Title: Ikbip (Inhibitor of nuclear factor kappa-B kinase-interacting protein), Mus musculus [Q9DBZ1]

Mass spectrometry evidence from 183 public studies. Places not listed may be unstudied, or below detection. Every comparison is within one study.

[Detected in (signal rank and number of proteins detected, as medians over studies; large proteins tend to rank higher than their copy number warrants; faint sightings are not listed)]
• lymph node fibroblastic reticular cells	no. 320 of 2800 (1 study)
• pulmonary artery smooth muscle cells	no. 300 of 2200 (1 study)
• calvarial osteoblasts	no. 570 of 4800 (1 study)
• cortical astrocytes	no. 680 of 6500 (1 study)
• lung fibroblasts	no. 760 of 7100 (1 study)
• pericytes	no. 750 of 5000 (1 study)
• skin fibroblasts	no. 820 of 5400 (1 study)
• tenocytes	no. 1100 of 6200 (1 study)
• podocytes	no. 1200 of 7400 (1 study)
• superior mesenteric artery	no. 730 of 2400 (1 study)
• embryonic fibroblasts	no. 1200 of 5500 (23 studies, middle half 1000 to 1700)
• LLC cells	no. 1300 of 5500 (1 study)
• spinal cord neural stem cells	no. 1300 of 5400 (1 study)
• sciatic nerve	no. 1400 of 6400 (5 studies, 440 to 2700)
• cardiac endothelial cells	no. 860 of 2100 (1 study)
• aorta	no. 1300 of 4400 (3 studies, 830 to 1800)
• ML-1 cells	no. 1600 of 7000 (1 study)
• hepatoma cells	no. 1900 of 8600 (1 study)
• thoracic aorta	no. 1800 of 7900 (1 study)
• diaphragm	no. 1600 of 6100 (1 study)
• fibroblasts	no. 1700 of 6400 (2 studies, 410 to 2900)
• cardiac outflow tract	no. 1800 of 6200 (1 study)
• B16-F10 cells	no. 2000 of 7400 (1 study)
• GT1-7 cells	no. 1400 of 3700 (1 study)
• cecal submucosal edema	no. 1100 of 2100 (1 study)
• TtT/GF cells	no. 1100 of 2000 (1 study)
• spinal cord stem cell cultures	no. 2100 of 7700 (1 study)
• visceral adipose tissue	no. 2000 of 6300 (2 studies, 1900 to 2000)
• aortic arch	no. 1100 of 1900 (2 studies, 780 to 1500)
• tendon	no. 1400 of 3000 (2 studies, 1100 to 1800)
• intestinal epithelial cells	no. 2300 of 7300 (1 study)
• skin	no. 1400 of 2700 (3 studies, 190 to 3200)
• subcutaneous adipose tissue	no. 2200 of 6200 (2 studies, 2000 to 2300)
• primary myoblasts	no. 2000 of 5000 (2 studies, 1800 to 2100)
• embryo head	no. 2400 of 7400 (1 study)
• forepaw	no. 1700 of 3500 (1 study)
• KP-1 cells	no. 1700 of 3600 (1 study)
• back skin	no. 1800 of 3600 (1 study)
• skeletal muscle	no. 2100 of 5200 (4 studies, 1300 to 4000)
• MPC3 cells	no. 1500 of 2500 (1 study)
• paw skin	no. 2500 of 6900 (2 studies, 2400 to 2700)
• MEF cells	no. 2200 of 5100 (1 study)
• Hepa 1-6 cells	no. 2800 of 7800 (1 study)
• epididymal white adipose tissue	no. 2400 of 5500 (4 studies, 1600 to 2800)
• heart	no. 2300 of 4700 (4 studies, 1800 to 3400)
• C2C12 myotubes	no. 2500 of 5400 (2 studies, 2300 to 2700)
• NIH-3T3 cells	no. 2500 of 5300 (6 studies, 1600 to 3300)
• CLU177 cells	no. 2200 of 4100 (1 study)
• ovary	no. 2900 of 6900 (2 studies, 2900 to 3000)
• lens	no. 2000 of 3200 (1 study)
• mIMCD-3 cells	no. 2600 of 5100 (2 studies, 2500 to 2600)
• quadriceps muscle	no. 2300 of 4000 (1 study)
• neural progenitor cells	no. 2900 of 6300 (1 study)
• Y1 cells	no. 2100 of 3400 (1 study)
• pancreatic ductal adenocarcinoma xenograft (Homo sapiens with Mus musculus)	no. 1900 of 2800 (1 study)
• N9 microglia	no. 2900 of 6300 (1 study)
• dorsal root ganglion	no. 3300 of 7900 (3 studies, 2300 to 3500)
• brown adipose tissue	no. 3000 of 6300 (2 studies, 2600 to 3300)
• NSC-34 cells	no. 3000 of 6300 (1 study)
• kidney	no. 3400 of 8200 (3 studies, 2800 to 5300)
• gonadal white adipocytes	no. 3300 of 7600 (1 study)
• granulosa cells	no. 2100 of 3200 (1 study)
• jejunum	no. 3300 of 7600 (2 studies, 3200 to 3500)
• KPK cells	no. 2300 of 3700 (1 study)
• left atrium	no. 2900 of 5500 (1 study)
• intestine	no. 3400 of 7800 (2 studies, 2300 to 4600)
• CD8+ T cells	no. 3500 of 7700 (2 studies, 2300 to 4700)
• Pfa1 cells	no. 2600 of 4100 (1 study)
• bEnd.3 cells	no. 3000 of 5300 (2 studies, 2500 to 3600)
• stomach	no. 3800 of 8000 (2 studies, 2700 to 4800)
• subcutaneous white adipose tissue	no. 3500 of 6900 (2 studies, 3400 to 3700)
• bone marrow-derived macrophages	no. 3800 of 7800 (1 study)
• pancreatic epithelial cells	no. 3200 of 5400 (1 study)
• right atrium	no. 3300 of 5500 (2 studies, 2900 to 3600)
• CGR8 cells	no. 3400 of 6000 (1 study)
• lung	no. 4200 of 8200 (6 studies, 2600 to 6000)
• mammary xenograft tumor (Homo sapiens with Mus musculus)	no. 4200 of 8100 (1 study)
• small intestine	no. 3900 of 6900 (1 study)
• MIN6 cells	no. 4400 of 8300 (1 study)
• adipose tissue	no. 3900 of 6500 (1 study)
• testis	no. 4600 of 8900 (2 studies, 4500 to 4700)
• embryonic stem cells	no. 4100 of 7000 (4 studies, 3300 to 5100)
• lung tumor	no. 3600 of 5500 (1 study)
• colon	no. 4600 of 8800 (3 studies, 2500 to 4900)
• colon epithelium (Mus musculus with Citrobacter rodentium)	no. 4000 of 6300 (1 study)
• brain	no. 4300 of 7400 (2 studies, 1700 to 6900)
• spermatogonia	no. 4400 of 7300 (1 study)
• glomeruli	no. 5100 of 9700 (1 study)
• retina	no. 4600 of 7700 (1 study)
• hematopoietic progenitor cells	no. 4300 of 6600 (1 study)
• BV-2 cells	no. 4500 of 7100 (2 studies, 3500 to 5400)
• liver	no. 4700 of 7000 (3 studies, 3100 to 6600)
• pancreatic cancer cells	no. 4700 of 7100 (1 study)
• pancreas	no. 5100 of 7900 (1 study)
• posterior presomitic mesoderm	no. 5000 of 7400 (1 study)
• spinal cord macrophages	no. 5500 of 8400 (1 study)
• somites	no. 5200 of 7500 (1 study)
• anterior presomitic mesoderm	no. 5300 of 7500 (1 study)
• primary neurons	no. 5900 of 9200 (1 study)

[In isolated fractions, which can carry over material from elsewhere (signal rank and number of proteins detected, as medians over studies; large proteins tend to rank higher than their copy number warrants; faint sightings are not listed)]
• GT1-7 cells, mitochondria	no. 320 of 3400 (1 study)
• GT1-7 cells, light organelle pellet	no. 370 of 3500 (1 study)
• tail tendon, soluble fraction	no. 370 of 2600 (1 study)
• embryonic fibroblasts, membranes	no. 630 of 3700 (1 study)
• primary myoblasts, cytoplasm	no. 870 of 3800 (1 study)
• mesothelial cells, membranes	no. 1300 of 6000 (1 study)
• bone marrow, membranes	no. 2300 of 8900 (1 study)

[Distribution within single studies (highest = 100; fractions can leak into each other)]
• right atrium 100, left atrium 91, right ventricle 41, left ventricle 39
• kidney 100, liver 53, brain 49
• sciatic nerve 100, paw skin 38, dorsal root ganglion 32, dorsal spinal cord 2
• fractions of 4T1 cells: 2800 g pellet 100, motile vesicles 86, blebbisomes 59, large extracellular vesicles 22, down to small extracellular vesicles 4

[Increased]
• obese vs lean mice, ultracentrifugation-isolated AdEVs, in adipocyte-derived extracellular vesicles from epididymal white adipose tissue of male C57BL/6J mice, isolated by ultracentrifugation: 3.3x (n=4)
• high-fat diet vs regular chow diet, 6 months, in aorta of Ldlr-deficient mice: 2.7x (n=4)
• Compound 27 Elovl1 inhibitor (5 days) vs vehicle, in cytoplasmic fraction of bone marrow cells from INR leukemic mice co-cultured with bone marrow endothelial cells: 2.1x (n=3)
• Zbed6 knockout vs wild type, in C2C12 mouse myoblast cells: 1.8x
• sorafenib vs DMSO, in C2C12 mouse myotubes: 2.5x (n=3)
• CD3/CD28 activation for 48 h vs non-stimulated, empty vector, in primary CD4+ T cells from mice transduced with an empty vector: 2.8x (n=4)
• wild-type C. rodentium-attached cells (6 dpi) vs uninfected, in EpCAM+ colonic epithelial cells sorted from distal colon of C57BL/6 mice: 1.6x (n=3)
• CRM12 C. rodentium-attached cells (6 dpi) vs uninfected, in EpCAM+ colonic epithelial cells sorted from distal colon of C57BL/6 mice: 1.8x (n=3)
• CYLD-deficient vs wild-type, day 3 of reprogramming, in mouse embryonic fibroblasts and early iPSC colonies during reprogramming with Yamanaka factors: 2.8x (n=3)
• CYLD-deficient vs wild-type, day 4 of reprogramming, in mouse embryonic fibroblasts and early iPSC colonies during reprogramming with Yamanaka factors: 1.9x (n=3)
• Lsd1 knockout vs wild type, in mouse CCE embryonic stem cells: 1.4x (n=4)
• heterozygous Chchd10 mutant knock-in vs wild type, in heart tissue of mice: 1.4x (n=4)
• AAV wild-type Rbm20 vs PBS, in wild-type mice, in hearts of mice: 2x (n=4)
• Rbm20-R636Q homozygous (DCM) vs wild type, both given PBS, in hearts of mice: 1.4x (n=4)
• Kras G12D induction (doxycycline 24 h) vs uninduced, in mouse iKras pancreatic ductal adenocarcinoma cells: 2.2x (n=2)
• liver-specific Uox knockout vs control, in kidney of mice with hepatocyte-specific Uox deletion and control mice: 2.2x (n=6)
• CCl4 vs olive oil control, in liver of male C57BL/6 mice: 2.1x (n=3)
• hepatocyte Tsc1 knockout with RagA GTP vs wild type, in livers of adult female mice after 24 h fasting: 1.7x (n=4)
• hepatocyte-specific Atg7 knockout vs control, in cytoplasmic fraction of livers from 3-month-old C57BL/6 mice: 5.1x
• high-fat diet vs normal chow diet, in liver of mice: 2.1x (n=8)
• bleomycin-induced fibrosis at day 28 vs healthy day 0, in lung tissue of mice: 1.6x (n=4)
• bleomycin vs saline, in Vcan heterozygous mice, in lung tissue of mice: 5.5x (n=3)
• bleomycin (21 days) vs PBS, in wild type, in lung of adult C57BL/6J mice: 1.5x (n=3)
• treated vs untreated, in proximal colon of mice: 2.2x (n=8)
• Pkp2 conditional knockout vs control, in right ventricle of mice: 1.4x (n=5)
• high-fat diet, L-NAME and chronic hypoxia vs standard chow diet, in right ventricle of adult mice: 1.9x (n=4)
• chronic hypoxia vs standard chow diet (normoxia), in right ventricle of adult mice: 1.5x (n=4)
• zygotene vs leptotene spermatocytes, in sorted male germ cells from mouse testis: 2.4x (n=3)
• early pachytene vs zygotene spermatocytes, in sorted male germ cells from mouse testis: 3.3x (n=3)
• hypoxia vs normoxia, wild type, in murine T cells: 2x (n=4)
• high-fat diet vs control diet, in visceral white adipose tissue of adult male C57BL/6 mice: 2.5x (n=6)

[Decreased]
• day 3 vs day 0 of reprogramming, wild-type, in mouse embryonic fibroblasts and early iPSC colonies during reprogramming with Yamanaka factors: 2x (n=3)
• day 3 vs day 0 of reprogramming, CYLD-deficient, in mouse embryonic fibroblasts and early iPSC colonies during reprogramming with Yamanaka factors: 1.6x (n=3)
• Lonp1 siRNA knockdown (48 h) vs non-targeting siRNA, in immortalized mouse embryonic fibroblasts: 1.6x (n=3)
• 72 h of epiblast-like cell induction vs untreated, in mouse embryonic stem cells (E14TG2a) differentiated towards epiblast-like cells: quantified only in 0 min (n=4)
• catalytic-mutant LSD1 (A540E/K662A) rescue vs Lsd1 knockout, in mouse CCE embryonic stem cells: 1.4x (n=4)
• 4 weeks vs 1 week of age, in kidney of C57BL/6J mice: 4.7x (n=10)
• NPLC0393 vs no NPLC0393, both with CCl4, in liver of male C57BL/6 mice: 1.6x (n=3)
• 4 weeks vs 1 week of age, in liver of C57BL/6J mice: 1.8x (n=10)
• low arginine vs normal arginine medium, both with DMSO, in mouse MBEC4 brain microvascular endothelial cells: 1.6x (n=3)
• low arginine vs normal arginine medium, both with GCN2iB, in mouse MBEC4 brain microvascular endothelial cells: 1.5x (n=3)
• day 21 vs day 7 of osteogenic differentiation, in matrix vesicles isolated from extracellular matrix of MC3T3-E1 mouse osteoblast cultures: 2x (n=3)
• Ndufs4 knockout vs non-targeting control, in allograft tumors of mouse melanoma cells grown in C57BL/6 mice: 2x (n=4)
• 14-week-old vs 4-week-old females, in paw skin (dermis and epidermis) of C57BL/6J mice: 3.5x (n=4)
• 24 h 2D culture of primary hepatocytes vs whole liver, in primary hepatocytes isolated from liver of adult male C57BL/6NTac mice and 2D-cultured vs liver of adult male C57BL/6NTac mice: quantified only in Liver (n=8)
• 14-week-old vs 4-week-old females, in sciatic nerve of C57BL/6J mice: 2.1x (n=3)
• old vs young, in back skin of mice: 1.6x (n=4)
• early diplotene vs late pachytene spermatocytes, in sorted male germ cells from mouse testis: 1.7x (n=3)
• 4 weeks vs 1 week of age, in spleen of C57BL/6J mice: 1.9x (n=10)

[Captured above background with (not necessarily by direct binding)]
• TurboID pull-down vs general negative control, in TurboID streptavidin pull-downs from mouse embryonic fibroblast cells: 4.9x (n=5)

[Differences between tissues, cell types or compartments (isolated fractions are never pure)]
• MoVes vs small EVs, in extracellular vesicles from mouse 4T1 breast cancer cells: 21x higher (n=3)
• MoVes vs large EVs, in extracellular vesicles from mouse 4T1 breast cancer cells: 3.3x higher (n=3)
• brain capillary fraction vs whole brain lysate, in Mus musculus: 3.8x higher (n=4)
• dorsal spinal cord vs dorsal root ganglia, in Mus musculus: 14x lower (n=6)
• kidney vs brain, in Mus musculus: 2x higher (n=2)
• kidney vs liver, ZT4, in Mus musculus nuclear extract: 4.3x higher (n=3)
• left atrium vs left ventricle, in heart tissue of mice: 2.4x higher (n=3)
• lung vs liver, ZT7, in Mus musculus nuclear extract: 4x higher (n=3)
• lung vs liver, ZT10, in Mus musculus nuclear extract: quantified only in Lung ZT10 (n=3)
• right atrium vs right ventricle, in heart tissue of mice: 2.4x higher (n=3)
• tendon vs muscle-tendon junction, in soleus muscle of mice, dissected into parts: 6.3x higher (n=4)